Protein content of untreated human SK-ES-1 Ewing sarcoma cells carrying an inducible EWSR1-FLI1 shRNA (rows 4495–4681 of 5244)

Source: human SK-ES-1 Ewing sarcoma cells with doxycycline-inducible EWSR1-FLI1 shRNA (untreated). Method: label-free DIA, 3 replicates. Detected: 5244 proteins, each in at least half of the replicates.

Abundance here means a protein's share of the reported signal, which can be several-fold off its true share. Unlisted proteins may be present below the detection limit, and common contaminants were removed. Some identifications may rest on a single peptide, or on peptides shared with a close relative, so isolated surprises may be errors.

DNM1, Dynamin-1 [Q05193] [5.2 ppm]
ZNF687, Zinc finger protein 687 [Q8N1G0] [5.2 ppm]
PEX10, Peroxisome biogenesis factor 10 [O60683] [5.1 ppm]
SH3PXD2A, SH3 and PX domain-containing protein 2A [Q5TCZ1] [5.1 ppm]
MID1, E3 ubiquitin-protein ligase Midline-1 [O15344] [5.1 ppm]
ISOC1, Isochorismatase domain-containing protein 1 [Q96CN7] [5.1 ppm]
EIF1AX, Eukaryotic translation initiation factor 1A, X-chromosomal [P47813] [5.1 ppm]
TDP1, Tyrosyl-DNA phosphodiesterase 1 [Q9NUW8] [5.1 ppm]
KGD4, Alpha-ketoglutarate dehydrogenase component 4 [P82909] [5.1 ppm]
KDM4B, Lysine-specific demethylase 4B [O94953] [5.1 ppm]
ATAT1, Alpha-tubulin N-acetyltransferase 1 [Q5SQI0] [5.1 ppm]
PIK3CD, Phosphatidylinositol 4,5-bisphosphate 3-kinase catalytic subunit delta isoform [O00329] [5.1 ppm]
MMTAG2, Multiple myeloma tumor-associated protein 2 [Q9BU76] [5.1 ppm]
RNF130, E3 ubiquitin-protein ligase RNF130 [Q86XS8] [5 ppm]
MTRES1, Mitochondrial transcription rescue factor 1 [Q9P0P8] [5 ppm]
COQ8B, Atypical kinase COQ8B, mitochondrial [Q96D53] [5 ppm]
WIPI2, WD repeat domain phosphoinositide-interacting protein 2 [Q9Y4P8] [5 ppm]
APPL2, DCC-interacting protein 13-beta [Q8NEU8] [5 ppm]
SSC5D, Soluble scavenger receptor cysteine-rich domain-containing protein SSC5D [A1L4H1] [5 ppm]
ZNF281, Zinc finger protein 281 [Q9Y2X9] [5 ppm]
NME2P1, Putative nucleoside diphosphate kinase [O60361] [5 ppm]
MSMO1, Methylsterol monooxygenase 1 [Q15800] [5 ppm]
SLC35B1, Solute carrier family 35 member B1 [P78383] [5 ppm]
ACOT8, Acyl-coenzyme A thioesterase 8 [O14734] [5 ppm]
EBF3, Transcription factor COE3 [Q9H4W6] [5 ppm]
NFATC2IP, NFATC2-interacting protein [Q8NCF5] [5 ppm]
CCDC51, Mitochondrial potassium channel [Q96ER9] [5 ppm]
INPP5B, Type II inositol 1,4,5-trisphosphate 5-phosphatase [P32019] [4.9 ppm]
TMEM41B, Transmembrane protein 41B [Q5BJD5] [4.9 ppm]
CDYL, Chromodomain Y-like protein [Q9Y232] [4.9 ppm]
G6PC3, Glucose-6-phosphatase 3 [Q9BUM1] [4.9 ppm]
TBC1D23, TBC1 domain family member 23 [Q9NUY8] [4.9 ppm]
LIMD2, LIM domain-containing protein 2 [Q9BT23] [4.9 ppm]
GSTA2, Glutathione S-transferase A2 [P09210] [4.9 ppm]
SETMAR, Histone-lysine N-methyltransferase SETMAR [Q53H47] [4.9 ppm]
SCN7A, Sodium channel protein type 7 subunit alpha [Q01118] [4.9 ppm]
ABI2, Abl interactor 2 [Q9NYB9] [4.9 ppm]
UBE2D2, Ubiquitin-conjugating enzyme E2 D2 [P62837] [4.9 ppm]
VTI1B, Vesicle transport through interaction with t-SNAREs homolog 1B [Q9UEU0] [4.9 ppm]
SLC35F6, Solute carrier family 35 member F6 [Q8N357] [4.9 ppm]
MANBA, Beta-mannosidase [O00462] [4.9 ppm]
ALKBH2, DNA oxidative demethylase ALKBH2 [Q6NS38] [4.9 ppm]
MAGI1, Membrane-associated guanylate kinase, WW and PDZ domain-containing protein 1 [Q96QZ7] [4.9 ppm]
CYP21A2, Steroid 21-hydroxylase [P08686] [4.9 ppm]
HMGN4, High mobility group nucleosome-binding domain-containing protein 4 [O00479] [4.9 ppm]
YBX2, Y-box-binding protein 2 [Q9Y2T7] [4.9 ppm]
SLC7A1, High affinity cationic amino acid transporter 1 [P30825] [4.9 ppm]
H1-2, Histone H1.2 [P16403] [4.8 ppm]
MAPK7, Mitogen-activated protein kinase 7 [Q13164] [4.8 ppm]
SCD5, Stearoyl-CoA desaturase 5 [Q86SK9] [4.8 ppm]
FBXW2, F-box/WD repeat-containing protein 2 [Q9UKT8] [4.8 ppm]
MFAP4, Microfibril-associated glycoprotein 4 [P55083] [4.8 ppm]
WASF1, Actin-binding protein WASF1 [Q92558] [4.8 ppm]
TM9SF1, Transmembrane 9 superfamily member 1 [O15321] [4.8 ppm]
TBC1D10A, TBC1 domain family member 10A [Q9BXI6] [4.8 ppm]
CLTB, Clathrin light chain B [P09497] [4.8 ppm]
CAMK2D, Calcium/calmodulin-dependent protein kinase type II subunit delta [Q13557] [4.8 ppm]
PXMP2, Peroxisomal membrane protein 2 [Q9NR77] [4.8 ppm]
ARF3, ADP-ribosylation factor 3 [P61204] [4.8 ppm]
ITPR3, Inositol 1,4,5-trisphosphate-gated calcium channel ITPR3 [Q14573] [4.8 ppm]
CNPY4, Protein canopy homolog 4 [Q8N129] [4.8 ppm]
SNIP1, Smad nuclear-interacting protein 1 [Q8TAD8] [4.8 ppm]
WASHC3, WASH complex subunit 3 [Q9Y3C0] [4.8 ppm]
CD46, Membrane cofactor protein [P15529] [4.8 ppm]
NHERF1, Na(+)/H(+) exchange regulatory cofactor NHE-RF1 [O14745] [4.8 ppm]
HDAC3, Histone deacetylase 3 [O15379] [4.7 ppm]
GDPD1, Lysophospholipase D GDPD1 [Q8N9F7] [4.7 ppm]
MRPL32, Large ribosomal subunit protein bL32m [Q9BYC8] [4.7 ppm]
GPAT4, Glycerol-3-phosphate acyltransferase 4 [Q86UL3] [4.7 ppm]
ABHD12, Lysophosphatidylserine lipase ABHD12 [Q8N2K0] [4.7 ppm]
ACSF3, Malonate--CoA ligase ACSF3, mitochondrial [Q4G176] [4.7 ppm]
LYST, Lysosomal-trafficking regulator [Q99698] [4.7 ppm]
HSD17B8, (3R)-3-hydroxyacyl-CoA dehydrogenase [Q92506] [4.7 ppm]
SLC44A1, Choline transporter-like protein 1 [Q8WWI5] [4.7 ppm]
PRXL2B, Prostamide/prostaglandin F synthase [Q8TBF2] [4.7 ppm]
CYBC1, Cytochrome b-245 chaperone 1 [Q9BQA9] [4.7 ppm]
ZKSCAN1, Zinc finger protein with KRAB and SCAN domains 1 [P17029] [4.7 ppm]
GPATCH11, G patch domain-containing protein 11 [Q8N954] [4.6 ppm]
NSRP1, Nuclear speckle splicing regulatory protein 1 [Q9H0G5] [4.6 ppm]
CAMK2G, Calcium/calmodulin-dependent protein kinase type II subunit gamma [Q13555] [4.6 ppm]
FCSK, L-fucose kinase [Q8N0W3] [4.6 ppm]
ACTR6, Actin-related protein 6 [Q9GZN1] [4.6 ppm]
KATNA1, Katanin p60 ATPase-containing subunit A1 [O75449] [4.6 ppm]
ALOXE3, Hydroperoxide isomerase ALOXE3 [Q9BYJ1] [4.6 ppm]
TRIM41, E3 ubiquitin-protein ligase TRIM41 [Q8WV44] [4.6 ppm]
TMEM256, Transmembrane protein 256 [Q8N2U0] [4.6 ppm]
GOPC, Golgi-associated PDZ and coiled-coil motif-containing protein [Q9HD26] [4.6 ppm]
KDM3A, Lysine-specific demethylase 3A [Q9Y4C1] [4.6 ppm]
CDK12, Cyclin-dependent kinase 12 [Q9NYV4] [4.6 ppm]
NT5DC1, 5'-nucleotidase domain-containing protein 1 [Q5TFE4] [4.6 ppm]
ITPR1, Inositol 1,4,5-trisphosphate-gated calcium channel ITPR1 [Q14643] [4.6 ppm]
CAMK4, Calcium/calmodulin-dependent protein kinase type IV [Q16566] [4.6 ppm]
FGD1, FYVE, RhoGEF and PH domain-containing protein 1 [P98174] [4.5 ppm]
RNF214, RING finger protein 214 [Q8ND24] [4.5 ppm]
C18orf21, UPF0711 protein C18orf21 [Q32NC0] [4.5 ppm]
INTS12, Integrator complex subunit 12 [Q96CB8] [4.5 ppm]
PNISR, Arginine/serine-rich protein PNISR [Q8TF01] [4.5 ppm]
KYAT1, Kynurenine--oxoglutarate transaminase 1 [Q16773] [4.5 ppm]
OARD1, ADP-ribose glycohydrolase OARD1 [Q9Y530] [4.5 ppm]
TXN2, Thioredoxin, mitochondrial [Q99757] [4.5 ppm]
ARRB2, Beta-arrestin-2 [P32121] [4.5 ppm]
YIPF4, Protein YIPF4 [Q9BSR8] [4.5 ppm]
NSUN5, 28S rRNA (cytosine-C(5))-methyltransferase [Q96P11] [4.5 ppm]
SULF2, Extracellular sulfatase Sulf-2 [Q8IWU5] [4.5 ppm]
GRK5, G protein-coupled receptor kinase 5 [P34947] [4.5 ppm]
ITPRID2, Protein ITPRID2 [P28290] [4.4 ppm]
PBX1, Pre-B-cell leukemia transcription factor 1 [P40424] [4.4 ppm]
HMGXB3, HMG domain-containing protein 3 [Q12766] [4.4 ppm]
MTG1, Mitochondrial ribosome-associated GTPase 1 [Q9BT17] [4.4 ppm]
FBXO7, F-box only protein 7 [Q9Y3I1] [4.4 ppm]
RSRC1, Serine/Arginine-related protein 53 [Q96IZ7] [4.4 ppm]
ANKMY2, Ankyrin repeat and MYND domain-containing protein 2 [Q8IV38] [4.4 ppm]
CEMIP2, Cell surface hyaluronidase CEMIP2 [Q9UHN6] [4.4 ppm]
ARID4B, AT-rich interactive domain-containing protein 4B [Q4LE39] [4.4 ppm]
TRIM26, Tripartite motif-containing protein 26 [Q12899] [4.4 ppm]
SH3BGRL, Adapter SH3BGRL [O75368] [4.4 ppm]
TMA7, Translation machinery-associated protein 7 [Q9Y2S6] [4.4 ppm]
ZNF280D, Zinc finger protein 280D [Q6N043] [4.4 ppm]
NFYB, Nuclear transcription factor Y subunit beta [P25208] [4.4 ppm]
DCTD, Deoxycytidylate deaminase [P32321] [4.3 ppm]
ZDHHC18, Palmitoyltransferase ZDHHC18 [Q9NUE0] [4.3 ppm]
RETSAT, All-trans-retinol 13,14-reductase [Q6NUM9] [4.3 ppm]
EGFL7, Epidermal growth factor-like protein 7 [Q9UHF1] [4.3 ppm]
NRF1, Nuclear respiratory factor 1 [Q16656] [4.3 ppm]
PMS1, PMS1 protein homolog 1 [P54277] [4.3 ppm]
PEA15, Astrocytic phosphoprotein PEA-15 [Q15121] [4.3 ppm]
RAB3A, Ras-related protein Rab-3A [P20336] [4.3 ppm]
L1CAM, Neural cell adhesion molecule L1 [P32004] [4.3 ppm]
SH3BGRL3, SH3 domain-binding glutamic acid-rich-like protein 3 [Q9H299] [4.3 ppm]
WASHC2C, WASH complex subunit 2C [Q9Y4E1] [4.3 ppm]
MIB2, E3 ubiquitin-protein ligase MIB2 [Q96AX9] [4.3 ppm]
WDR54, WD repeat-containing protein 54 [Q9H977] [4.3 ppm]
CDH11, Cadherin-11 [P55287] [4.3 ppm]
DCTN5, Dynactin subunit 5 [Q9BTE1] [4.2 ppm]
TEX9, Testis-expressed protein 9 [Q8N6V9] [4.2 ppm]
ZFAND5, AN1-type zinc finger protein 5 [O76080] [4.2 ppm]
COMMD8, COMM domain-containing protein 8 [Q9NX08] [4.2 ppm]
MRPL51, Large ribosomal subunit protein mL51 [Q4U2R6] [4.2 ppm]
SPC25, Kinetochore protein Spc25 [Q9HBM1] [4.2 ppm]
TRUB2, Pseudouridylate synthase TRUB2, mitochondrial [O95900] [4.2 ppm]
NOL12, Nucleolar protein 12 [Q9UGY1] [4.2 ppm]
CHMP1B, Charged multivesicular body protein 1b [Q7LBR1] [4.1 ppm]
CAB39L, Calcium-binding protein 39-like [Q9H9S4] [4.1 ppm]
JPH1, Junctophilin-1 [Q9HDC5] [4.1 ppm]
ATL1, Atlastin-1 [Q8WXF7] [4.1 ppm]
NDUFC2, NADH dehydrogenase [ubiquinone] 1 subunit C2 [O95298] [4.1 ppm]
GSTM1, Glutathione S-transferase Mu 1 [P09488] [4.1 ppm]
TMED8, Protein TMED8 [Q6PL24] [4.1 ppm]
ACTB, Actin, cytoplasmic 1 [P60709] [4.1 ppm]
PARD3B, Partitioning defective 3 homolog B [Q8TEW8] [4.1 ppm]
CRIPT, Cysteine-rich PDZ-binding protein [Q9P021] [4.1 ppm]
LTBR, Tumor necrosis factor receptor superfamily member 3 [P36941] [4.1 ppm]
CIAO2A, Cytosolic iron-sulfur assembly component 2A [Q9H5X1] [4.1 ppm]
GLRX, Glutaredoxin-1 [P35754] [4.1 ppm]
CCDC50, Coiled-coil domain-containing protein 50 [Q8IVM0] [4.1 ppm]
EIF4ENIF1, Eukaryotic translation initiation factor 4E transporter [Q9NRA8] [4.1 ppm]
CHCHD7, Coiled-coil-helix-coiled-coil-helix domain-containing protein 7 [Q9BUK0] [4 ppm]
RBM20, RNA-binding protein 20 [Q5T481] [4 ppm]
SLC25A14, Brain mitochondrial carrier protein 1 [O95258] [4 ppm]
LYRM4, LYR motif-containing protein 4 [Q9HD34] [4 ppm]
UBE2G2, Ubiquitin-conjugating enzyme E2 G2 [P60604] [4 ppm]
EXOG, Nuclease EXOG, mitochondrial [Q9Y2C4] [4 ppm]
TLK2, Serine/threonine-protein kinase tousled-like 2 [Q86UE8] [4 ppm]
DNAJC16, DnaJ homolog subfamily C member 16 [Q9Y2G8] [4 ppm]
NOMO1, BOS complex subunit NOMO1 [Q15155] [4 ppm]
DOLK, Dolichol kinase [Q9UPQ8] [3.9 ppm]
FBXO44, F-box only protein 44 [Q9H4M3] [3.9 ppm]
AKT2, RAC-beta serine/threonine-protein kinase [P31751] [3.9 ppm]
ERCC5, DNA excision repair protein ERCC-5 [P28715] [3.9 ppm]
PLXNA1, Plexin-A1 [Q9UIW2] [3.9 ppm]
BCL7B, B-cell CLL/lymphoma 7 protein family member B [Q9BQE9] [3.9 ppm]
NSMCE4A, Non-structural maintenance of chromosomes element 4 homolog A [Q9NXX6] [3.9 ppm]
GATD1, Glutamine amidotransferase-like class 1 domain-containing protein 1 [Q8NB37] [3.9 ppm]
DUOX1, Dual oxidase 1 [Q9NRD9] [3.8 ppm]
ARHGEF15, Rho guanine nucleotide exchange factor 15 [O94989] [3.8 ppm]
CAMLG, Guided entry of tail-anchored proteins factor CAMLG [P49069] [3.8 ppm]
RHBDD2, Rhomboid domain-containing protein 2 [Q6NTF9] [3.8 ppm]
ACYP1, Acylphosphatase-1 [P07311] [3.8 ppm]
RBM45, RNA-binding protein 45 [Q8IUH3] [3.8 ppm]
RRAS, Ras-related protein R-Ras [P10301] [3.8 ppm]
SETD1A, Histone-lysine N-methyltransferase SETD1A [O15047] [3.8 ppm]
PDP1, [Pyruvate dehydrogenase [acetyl-transferring]]-phosphatase 1, mitochondrial [Q9P0J1] [3.8 ppm]
POGK, Pogo transposable element with KRAB domain [Q9P215] [3.8 ppm]
ERCC1, DNA excision repair protein ERCC-1 [P07992] [3.8 ppm]
DSC2, Desmocollin-2 [Q02487] [3.8 ppm]
PMS2, Mismatch repair endonuclease PMS2 [P54278] [3.7 ppm]
CCDC8, Coiled-coil domain-containing protein 8 [Q9H0W5] [3.7 ppm]